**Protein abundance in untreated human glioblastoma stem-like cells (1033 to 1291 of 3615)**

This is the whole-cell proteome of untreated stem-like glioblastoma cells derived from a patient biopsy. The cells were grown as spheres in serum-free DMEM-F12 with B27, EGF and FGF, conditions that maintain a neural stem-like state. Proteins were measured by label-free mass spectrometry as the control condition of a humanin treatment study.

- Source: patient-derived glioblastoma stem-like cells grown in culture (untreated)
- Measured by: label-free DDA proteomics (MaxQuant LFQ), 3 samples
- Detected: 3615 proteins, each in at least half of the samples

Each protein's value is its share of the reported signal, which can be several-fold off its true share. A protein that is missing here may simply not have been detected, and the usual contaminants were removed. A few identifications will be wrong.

PFDN2 (Prefoldin subunit 2) [Q9UHV9]: 150 ppm; TACO1 (Translational activator of cytochrome c oxidase 1) [Q9BSH4]: 150 ppm; IDI1 (Isopentenyl-diphosphate Delta-isomerase 1) [Q13907]: 150 ppm; HNRNPUL2 (Heterogeneous nuclear ribonucleoprotein U-like protein 2) [Q1KMD3]: 150 ppm; MAPK1IP1L (MAPK-interacting and spindle-stabilizing protein-like) [Q8NDC0]: 150 ppm; PAK2 (Serine/threonine-protein kinase PAK 2) [Q13177]: 150 ppm; PLPBP (Pyridoxal phosphate homeostasis protein) [O94903]: 150 ppm; BRIX1 (Ribosome biogenesis protein BRX1 homolog) [Q8TDN6]: 150 ppm; STT3A (Dolichyl-diphosphooligosaccharide--protein glycosyltransferase subunit STT3A) [P46977]: 150 ppm; MRPS22 (Small ribosomal subunit protein mS22) [P82650]: 150 ppm; POLE3 (DNA polymerase epsilon subunit 3) [Q9NRF9]: 150 ppm; AKR1A1 (Aldo-keto reductase family 1 member A1) [P14550]: 150 ppm.
NUP155 (Nuclear pore complex protein Nup155) [O75694]: 150 ppm; MTDH (Protein LYRIC) [Q86UE4]: 150 ppm; GOT1 (Aspartate aminotransferase, cytoplasmic) [P17174]: 140 ppm; COTL1 (Coactosin-like protein) [Q14019]: 140 ppm; LONP1 (Lon protease homolog, mitochondrial) [P36776]: 140 ppm; SUGT1 (Protein SGT1 homolog) [Q9Y2Z0]: 140 ppm; NDUFAF2 (NADH dehydrogenase [ubiquinone] 1 alpha subcomplex assembly factor 2) [Q8N183]: 140 ppm; DHRS7 (Dehydrogenase/reductase SDR family member 7) [Q9Y394]: 140 ppm; PFDN6 (Prefoldin subunit 6) [O15212]: 140 ppm; PHF5A (PHD finger-like domain-containing protein 5A) [Q7RTV0]: 140 ppm; SF3B6 (Splicing factor 3B subunit 6) [Q9Y3B4]: 140 ppm; CHD4 (Chromodomain-helicase-DNA-binding protein 4) [Q14839]: 140 ppm.
PDCD6 (Programmed cell death protein 6) [O75340]: 140 ppm; TST (Thiosulfate sulfurtransferase) [Q16762]: 140 ppm; SRRM1 (Serine/arginine repetitive matrix protein 1) [A0A994J7H1]: 140 ppm; COX6B1 (Cytochrome c oxidase subunit 6B1) [P14854]: 140 ppm; COPZ1 (Coatomer subunit zeta-1) [P61923]: 140 ppm; SYNE2 (Nesprin-2) [Q8WXH0]: 140 ppm; SKIC8 (Superkiller complex protein 8) [Q9GZS3]: 140 ppm; UBE2M (NEDD8-conjugating enzyme Ubc12) [P61081]: 140 ppm; KIF5B (Kinesin-1 heavy chain) [P33176]: 140 ppm; ATP5MG (ATP synthase F(0) complex subunit g, mitochondrial) [O75964]: 140 ppm; SMARCA5 (SWI/SNF-related matrix-associated actin-dependent regulator of chromatin subfamily A member 5) [O60264]: 140 ppm; UMPS (Uridine 5'-monophosphate synthase) [P11172]: 140 ppm.
SH3GL1 (Endophilin-A2) [Q99961]: 140 ppm; TPR (Nucleoprotein TPR) [P12270]: 140 ppm; CZIB (CXXC motif containing zinc binding protein) [Q9NWV4]: 140 ppm; DSTN (Destrin) [P60981]: 140 ppm; DNPH1 (5-hydroxymethyl-dUMP N-hydrolase) [O43598]: 140 ppm; PTRH2 (Peptidyl-tRNA hydrolase 2, mitochondrial) [Q9Y3E5]: 140 ppm; MAT2B (Methionine adenosyltransferase 2 subunit beta) [Q9NZL9]: 140 ppm; DFFA (DNA fragmentation factor subunit alpha) [O00273]: 140 ppm; MGST3 (Glutathione S-transferase 3, mitochondrial) [O14880]: 140 ppm; AASS (Alpha-aminoadipic semialdehyde synthase, mitochondrial) [Q9UDR5]: 140 ppm; SNRPF (Small nuclear ribonucleoprotein F) [P62306]: 140 ppm; ARPC3 (Actin-related protein 2/3 complex subunit 3) [O15145]: 140 ppm.
VRK1 (Serine/threonine-protein kinase VRK1) [Q99986]: 140 ppm; ME2 (NAD-dependent malic enzyme, mitochondrial) [P23368]: 140 ppm; CLASP2 (CLIP-associating protein 2) [O75122]: 140 ppm; PBK (Lymphokine-activated killer T-cell-originated protein kinase) [Q96KB5]: 140 ppm; TPM4 (Tropomyosin alpha-4 chain) [P67936]: 140 ppm; ACTR2 (Actin-related protein 2) [P61160]: 140 ppm; EDF1 (Endothelial differentiation-related factor 1) [O60869]: 140 ppm; DCTN2 (Dynactin subunit 2) [Q13561]: 140 ppm; SLC35E1 (Solute carrier family 35 member E1) [Q96K37]: 140 ppm; SYPL1 (Synaptophysin-like protein 1) [Q16563]: 140 ppm; STOML2 (Stomatin-like protein 2, mitochondrial) [Q9UJZ1]: 140 ppm; CLNS1A (Methylosome subunit pICln) [P54105]: 140 ppm.
CYRIB (CYFIP-related Rac1 interactor B) [Q9NUQ9]: 140 ppm; GDI1 (Rab GDP dissociation inhibitor alpha) [P31150]: 140 ppm; NLN (Neurolysin, mitochondrial) [Q9BYT8]: 140 ppm; GPX4 (Phospholipid hydroperoxide glutathione peroxidase GPX4) [P36969]: 140 ppm; SLC25A13 (Electrogenic aspartate/glutamate antiporter SLC25A13, mitochondrial) [Q9UJS0]: 140 ppm; LSS (Lanosterol synthase) [P48449]: 140 ppm; PPAT (Amidophosphoribosyltransferase) [Q06203]: 140 ppm; CD59 (CD59 glycoprotein) [P13987]: 140 ppm; RCC1 (Regulator of chromosome condensation) [P18754]: 140 ppm; ERP44 (Endoplasmic reticulum resident protein 44) [Q9BS26]: 140 ppm; NSUN2 (RNA cytosine C(5)-methyltransferase NSUN2) [Q08J23]: 130 ppm; CDK5RAP2 (CDK5 regulatory subunit-associated protein 2) [Q96SN8]: 130 ppm.
CISD2 (CDGSH iron-sulfur domain-containing protein 2) [Q8N5K1]: 130 ppm; NOP2 (28S rRNA (cytosine(4447)-C(5))-methyltransferase) [P46087]: 130 ppm; PIN1 (Peptidyl-prolyl cis-trans isomerase NIMA-interacting 1) [Q13526]: 130 ppm; HSBP1 (Heat shock factor-binding protein 1) [O75506]: 130 ppm; SMU1 (WD40 repeat-containing protein SMU1) [Q2TAY7]: 130 ppm; NOVA1 (RNA-binding protein Nova-1) [P51513]: 130 ppm; CCDC47 (PAT complex subunit CCDC47) [Q96A33]: 130 ppm; PSMF1 (Proteasome inhibitor PI31 subunit) [Q92530]: 130 ppm; MSRA (Mitochondrial peptide methionine sulfoxide reductase) [Q9UJ68]: 130 ppm; GTPBP4 (GTP-binding protein 4) [Q9BZE4]: 130 ppm; CTPS1 (CTP synthase 1) [P17812]: 130 ppm; SAMM50 (Sorting and assembly machinery component 50 homolog) [Q9Y512]: 130 ppm.
GNB2 (Guanine nucleotide-binding protein G(I)/G(S)/G(T) subunit beta-2) [P62879]: 130 ppm; THOP1 (Thimet oligopeptidase) [P52888]: 130 ppm; COPB1 (Coatomer subunit beta) [P53618]: 130 ppm; TRAK1 (Trafficking kinesin-binding protein 1) [Q9UPV9]: 130 ppm; EIF4G2 (Eukaryotic translation initiation factor 4 gamma 2) [P78344]: 130 ppm; TIMM8A (Mitochondrial import inner membrane translocase subunit Tim8 A) [O60220]: 130 ppm; SCARB1 (Scavenger receptor class B member 1) [Q8WTV0]: 130 ppm; ZMPSTE24 (CAAX prenyl protease 1 homolog) [O75844]: 130 ppm; PGM2 (Phosphopentomutase) [Q96G03]: 130 ppm; HCCS (Holocytochrome c-type synthase) [P53701]: 130 ppm; PHPT1 (14 kDa phosphohistidine phosphatase) [Q9NRX4]: 130 ppm; EIF2AK2 (Interferon-induced, double-stranded RNA-activated protein kinase) [P19525]: 130 ppm.
GMPS (GMP synthase [glutamine-hydrolyzing]) [P49915]: 130 ppm; RPA1 (Replication protein A 70 kDa DNA-binding subunit) [P27694]: 130 ppm; CCAR1 (Cell division cycle and apoptosis regulator protein 1) [Q8IX12]: 130 ppm; SUCLG2 (Succinate--CoA ligase [GDP-forming] subunit beta, mitochondrial) [Q96I99]: 130 ppm; BPNT1 (3'(2'),5'-bisphosphate nucleotidase 1) [O95861]: 130 ppm; GET3 (ATPase GET3) [O43681]: 130 ppm; SLC16A1 (Monocarboxylate transporter 1) [P53985]: 130 ppm; NXF1 (Nuclear RNA export factor 1) [Q9UBU9]: 130 ppm; RAB5C (Ras-related protein Rab-5C) [P51148]: 130 ppm; VPS29 (Vacuolar protein sorting-associated protein 29) [Q9UBQ0]: 130 ppm; ATP1A1 (Sodium/potassium-transporting ATPase subunit alpha-1) [P05023]: 130 ppm; UQCRQ (Cytochrome b-c1 complex subunit 8) [O14949]: 130 ppm.
MT-ATP6 (ATP synthase F(0) complex subunit a) [P00846]: 130 ppm; ENSA (Alpha-endosulfine) [O43768]: 130 ppm; COPS2 (COP9 signalosome complex subunit 2) [P61201]: 130 ppm; ZYX (Zyxin) [Q15942]: 130 ppm; PDLIM3 (PDZ and LIM domain protein 3) [Q53GG5]: 130 ppm; CRYZ (Quinone oxidoreductase) [Q08257]: 130 ppm; RDH11 (Retinol dehydrogenase 11) [Q8TC12]: 130 ppm; NARS1 (Asparagine--tRNA ligase, cytoplasmic) [O43776]: 130 ppm; UCHL5 (Ubiquitin carboxyl-terminal hydrolase isozyme L5) [Q9Y5K5]: 130 ppm; BAG6 (Large proline-rich protein BAG6) [P46379]: 130 ppm; KHDRBS3 (KH domain-containing, RNA-binding, signal transduction-associated protein 3) [O75525]: 130 ppm; TIMM13 (Mitochondrial import inner membrane translocase subunit Tim13) [Q9Y5L4]: 130 ppm.
RBM4/RBM4B (RNA-binding protein 4) [Q9BWF3]: 130 ppm; NUP93 (Nuclear pore complex protein Nup93) [Q8N1F7]: 130 ppm; ACAA2 (3-ketoacyl-CoA thiolase, mitochondrial) [P42765]: 130 ppm; ACOT7 (Cytosolic acyl coenzyme A thioester hydrolase) [O00154]: 130 ppm; NMT1 (Glycylpeptide N-tetradecanoyltransferase 1) [P30419]: 130 ppm; ERO1A (ERO1-like protein alpha) [Q96HE7]: 130 ppm; TIA1 (Cytotoxic granule associated RNA binding protein TIA1) [P31483]: 130 ppm; HEXB (Beta-hexosaminidase subunit beta) [P07686]: 130 ppm; FAF2 (FAS-associated factor 2) [Q96CS3]: 130 ppm; ACIN1 (Apoptotic chromatin condensation inducer in the nucleus) [Q9UKV3]: 130 ppm; EIF3J (Eukaryotic translation initiation factor 3 subunit J) [O75822]: 130 ppm; KNL1 (Outer kinetochore KNL1 complex subunit KNL1) [Q8NG31]: 130 ppm.
RBM25 (RNA-binding protein 25) [P49756]: 130 ppm; PDHA1 (Pyruvate dehydrogenase E1 component subunit alpha, somatic form, mitochondrial) [P08559]: 130 ppm; PGM3 (Phosphoacetylglucosamine mutase) [O95394]: 130 ppm; FXR1 (RNA-binding protein FXR1) [P51114]: 130 ppm; HMGN1 (Non-histone chromosomal protein HMG-14) [P05114]: 130 ppm; TWF2 (Twinfilin-2) [Q6IBS0]: 130 ppm; BLMH (Bleomycin hydrolase) [Q13867]: 130 ppm; DCTN1 (Dynactin subunit 1) [Q14203]: 130 ppm; NAA10 (N-alpha-acetyltransferase 10) [P41227]: 130 ppm; CKAP5 (Cytoskeleton-associated protein 5) [Q14008]: 130 ppm; PPIF (Peptidyl-prolyl cis-trans isomerase F, mitochondrial) [P30405]: 120 ppm; ABCF2 (ATP-binding cassette sub-family F member 2) [Q9UG63]: 120 ppm.
RALY (RNA-binding protein Raly) [Q9UKM9]: 120 ppm; SDHA (Succinate dehydrogenase [ubiquinone] flavoprotein subunit, mitochondrial) [P31040]: 120 ppm; ILKAP (Integrin-linked kinase-associated serine/threonine phosphatase 2C) [Q9H0C8]: 120 ppm; NOP58 (Nucleolar protein 58) [Q9Y2X3]: 120 ppm; CDC42BPA (Serine/threonine-protein kinase MRCK alpha) [Q5VT25]: 120 ppm; PYGB (Glycogen phosphorylase, brain form) [P11216]: 120 ppm; RIPK2 (Receptor-interacting serine/threonine-protein kinase 2) [O43353]: 120 ppm; SOX2 (Transcription factor SOX-2) [P48431]: 120 ppm; MPDU1 (Mannose-P-dolichol utilization defect 1 protein) [I3L1D2]: 120 ppm; ATP6V1G1 (V-type proton ATPase subunit G 1) [O75348]: 120 ppm; GLS (Glutaminase kidney isoform, mitochondrial) [O94925]: 120 ppm; PSMB3 (Proteasome subunit beta type-3) [P49720]: 120 ppm.
RIDA (2-iminobutanoate/2-iminopropanoate deaminase) [P52758]: 120 ppm; PAFAH1B3 (Platelet-activating factor acetylhydrolase IB subunit alpha1) [Q15102]: 120 ppm; PFDN1 (Prefoldin subunit 1) [O60925]: 120 ppm; FKBP10 (Peptidyl-prolyl cis-trans isomerase FKBP10) [Q96AY3]: 120 ppm; CCNB1 (G2/mitotic-specific cyclin-B1) [P14635]: 120 ppm; NPLOC4 (Nuclear protein localization protein 4 homolog) [Q8TAT6]: 120 ppm; ALDH18A1 (Delta-1-pyrroline-5-carboxylate synthase) [P54886]: 120 ppm; NIFK (MKI67 FHA domain-interacting nucleolar phosphoprotein) [Q9BYG3]: 120 ppm; MLLT11 (Protein AF1q) [Q13015]: 120 ppm; ATP5F1EP2/ATP5F1E (ATP synthase subunit epsilon-like protein, mitochondrial) [Q5VTU8]: 120 ppm; AK3 (GTP:AMP phosphotransferase AK3, mitochondrial) [Q9UIJ7]: 120 ppm; POLA2 (DNA polymerase alpha subunit B) [Q14181]: 120 ppm.
PABPC4 (Polyadenylate-binding protein 4) [Q13310]: 120 ppm; SEPHS1 (Selenide, water dikinase 1) [P49903]: 120 ppm; DST (Dystonin) [Q03001]: 120 ppm; EPB41L2 (Band 4.1-like protein 2) [O43491]: 120 ppm; SMC3 (Structural maintenance of chromosomes protein 3) [Q9UQE7]: 120 ppm; MSH6 (DNA mismatch repair protein Msh6) [P52701]: 120 ppm; CDK1 (Cyclin-dependent kinase 1) [P06493]: 120 ppm; AGPS (Alkyldihydroxyacetonephosphate synthase, peroxisomal) [O00116]: 120 ppm; SCAMP3 (Secretory carrier-associated membrane protein 3) [O14828]: 120 ppm; YTHDF1 (YTH domain-containing family protein 1) [Q9BYJ9]: 120 ppm; PMVK (Phosphomevalonate kinase) [Q15126]: 120 ppm; HDGFL2 (Hepatoma-derived growth factor-related protein 2) [Q7Z4V5]: 120 ppm.
DR1 (Protein Dr1) [Q01658]: 120 ppm; MIX23 (Protein MIX23) [Q4VC31]: 120 ppm; PNPO (Pyridoxine-5'-phosphate oxidase) [Q9NVS9]: 120 ppm; OCIAD1 (OCIA domain-containing protein 1) [Q9NX40]: 120 ppm; FIP1L1 (Pre-mRNA 3'-end-processing factor FIP1) [Q6UN15]: 120 ppm; IARS2 (Isoleucine--tRNA ligase, mitochondrial) [Q9NSE4]: 120 ppm; DHCR24 (Delta(24)-sterol reductase) [Q15392]: 120 ppm; PTPRZ1 (Receptor-type tyrosine-protein phosphatase zeta) [P23471]: 120 ppm; EIF4A2 (Eukaryotic initiation factor 4A-II) [Q14240]: 120 ppm; SBF1 (Myotubularin-related protein 5) [O95248]: 120 ppm; MRPL23 (Large ribosomal subunit protein uL23m) [Q16540]: 120 ppm; KPNA4 (Importin subunit alpha-3) [O00629]: 120 ppm.
CRK (Adapter molecule crk) [P46108]: 120 ppm; DHCR7 (7-dehydrocholesterol reductase) [Q9UBM7]: 120 ppm; SAE1 (SUMO-activating enzyme subunit 1) [Q9UBE0]: 120 ppm; HNRNPH2 (Heterogeneous nuclear ribonucleoprotein H2) [P55795]: 120 ppm; ACSL3 (Fatty acid CoA ligase Acsl3) [O95573]: 120 ppm; CORO7 (Coronin-7) [P57737]: 120 ppm; ECI2 (Enoyl-CoA delta isomerase 2) [O75521]: 120 ppm; ALDH9A1 (4-trimethylaminobutyraldehyde dehydrogenase) [P49189]: 120 ppm; COX17 (Cytochrome c oxidase copper chaperone) [Q14061]: 120 ppm; TFG (Protein TFG) [Q92734]: 120 ppm; CARS1 (Cysteine--tRNA ligase, cytoplasmic) [P49589]: 120 ppm; ASAH1 (Acid ceramidase) [Q13510]: 120 ppm.
CPM (Carboxypeptidase M) [P14384]: 120 ppm; NUCB2 (Nucleobindin-2) [P80303]: 120 ppm; MRPL50 (Large ribosomal subunit protein mL50) [Q8N5N7]: 120 ppm; PPIE (Peptidyl-prolyl cis-trans isomerase E) [Q9UNP9]: 120 ppm; NQO1 (NAD(P)H dehydrogenase [quinone] 1) [P15559]: 120 ppm; FAHD2A/FAHD2B (Oxaloacetate tautomerase FAHD2A, mitochondrial) [Q96GK7]: 120 ppm; MRPS34 (Small ribosomal subunit protein mS34) [P82930]: 120 ppm; DDAH1 (N(G),N(G)-dimethylarginine dimethylaminohydrolase 1) [O94760]: 120 ppm; NUP133 (Nuclear pore complex protein Nup133) [Q8WUM0]: 110 ppm; PPID (Peptidyl-prolyl cis-trans isomerase D) [Q08752]: 110 ppm; SLC25A1 (Tricarboxylate transport protein, mitochondrial) [P53007]: 110 ppm; GSS (Glutathione synthetase) [P48637]: 110 ppm.
PPP5C (Serine/threonine-protein phosphatase 5) [P53041]: 110 ppm; HP1BP3 (Heterochromatin protein 1-binding protein 3) [Q5SSJ5]: 110 ppm; LBR (Delta(14)-sterol reductase LBR) [Q14739]: 110 ppm; GLRX5 (Glutaredoxin-related protein 5, mitochondrial) [Q86SX6]: 110 ppm; FABP7 (Fatty acid-binding protein, brain) [O15540]: 110 ppm; NCBP1 (Nuclear cap-binding protein subunit 1) [Q09161]: 110 ppm; HSPA4L (Heat shock 70 kDa protein 4L) [O95757]: 110 ppm; RNPS1 (RNA-binding protein with serine-rich domain 1) [Q15287]: 110 ppm; CDC5L (Cell division cycle 5-like protein) [Q99459]: 110 ppm; BAZ1B (Tyrosine-protein kinase BAZ1B) [Q9UIG0]: 110 ppm; PELP1 (Proline-, glutamic acid- and leucine-rich protein 1) [Q8IZL8]: 110 ppm; TMEM63B (Mechanosensitive cation channel TMEM63B) [Q5T3F8]: 110 ppm.
HMGN2 (Non-histone chromosomal protein HMG-17) [P05204]: 110 ppm; PSMD12 (26S proteasome non-ATPase regulatory subunit 12) [O00232]: 110 ppm; SOX6 (Transcription factor SOX-6) [P35712]: 110 ppm; OPA1 (Dynamin-like GTPase OPA1, mitochondrial) [E5KLJ9]: 110 ppm; SUCLG1 (Succinate--CoA ligase [ADP/GDP-forming] subunit alpha, mitochondrial) [P53597]: 110 ppm; DAP3 (Small ribosomal subunit protein mS29) [P51398]: 110 ppm; SPTBN1 (Spectrin beta chain, non-erythrocytic 1) [Q01082]: 110 ppm; MRTO4 (mRNA turnover protein 4 homolog) [Q9UKD2]: 110 ppm; SNW1 (SNW domain-containing protein 1) [Q13573]: 110 ppm; ETF1 (Eukaryotic peptide chain release factor subunit 1) [P62495]: 110 ppm; PPP2R1B (Serine/threonine-protein phosphatase 2A 65 kDa regulatory subunit A beta isoform) [P30154]: 110 ppm; FADS1 (Acyl-CoA (8-3)-desaturase) [O60427]: 110 ppm.
SNAP29 (Synaptosomal-associated protein 29) [O95721]: 110 ppm; PAFAH1B1 (Platelet-activating factor acetylhydrolase IB subunit beta) [P43034]: 110 ppm; SNX12 (Sorting nexin-12) [Q9UMY4]: 110 ppm; CAMK2D (Calcium/calmodulin-dependent protein kinase type II subunit delta) [Q13557]: 110 ppm; SNRNP40 (U5 small nuclear ribonucleoprotein 40 kDa protein) [Q96DI7]: 110 ppm; PLOD1 (Procollagen-lysine,2-oxoglutarate 5-dioxygenase 1) [Q02809]: 110 ppm; NUP205 (Nuclear pore complex protein Nup205) [Q92621]: 110 ppm; ERBIN (Erbin) [Q96RT1]: 110 ppm; CSRP1 (Cysteine and glycine-rich protein 1) [P21291]: 110 ppm; LUC7L3 (Luc7-like protein 3) [O95232]: 110 ppm; SRP68 (Signal recognition particle subunit SRP68) [Q9UHB9]: 110 ppm; PRPF40A (Pre-mRNA-processing factor 40 homolog A) [O75400]: 110 ppm.
ADD1 (Alpha-adducin) [P35611]: 110 ppm; GAA (Lysosomal alpha-glucosidase) [P10253]: 110 ppm; POR (NADPH--cytochrome P450 reductase) [P16435]: 110 ppm; CALD1 (Caldesmon) [Q05682]: 110 ppm; LRRC47 (Leucine-rich repeat-containing protein 47) [Q8N1G4]: 110 ppm; SH3BGRL (Adapter SH3BGRL) [O75368]: 110 ppm; MAGED2 (Melanoma-associated antigen D2) [Q9UNF1]: 110 ppm.